Title: Pseudomonas aeruginosa PA2528, Probable Resistance-Nodulation-Cell Division (RND) efflux membrane fusion protein

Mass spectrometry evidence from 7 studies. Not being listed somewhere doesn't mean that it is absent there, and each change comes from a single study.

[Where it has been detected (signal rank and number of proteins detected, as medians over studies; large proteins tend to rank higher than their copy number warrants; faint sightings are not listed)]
cultured cells (Pseudomonas aeruginosa with Pseudomonas phage WCHPA-P1) — rank 1100 of 3400 (1 study)
cultured cells (Pseudomonas aeruginosa with Pseudomonas phage phiKZ) — rank 1200 of 3300 (1 study)
cultured cells — rank 1800 of 3800 (5 studies, 1100 to 2600)

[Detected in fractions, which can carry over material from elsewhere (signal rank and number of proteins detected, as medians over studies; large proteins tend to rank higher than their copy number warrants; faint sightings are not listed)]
cultured cells, extracellular vesicles — rank 350 of 1200 (1 study)

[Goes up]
carbenicillin (4 h) vs untreated 4 h control — Pseudomonas aeruginosa clinical isolate LESB58 grown in cation-adjusted Mueller-Hinton broth — 6.9-fold (n=4)
piperacillin (4 h) vs untreated 4 h control — Pseudomonas aeruginosa clinical isolate LESB58 grown in cation-adjusted Mueller-Hinton broth — 1.6-fold (n=4)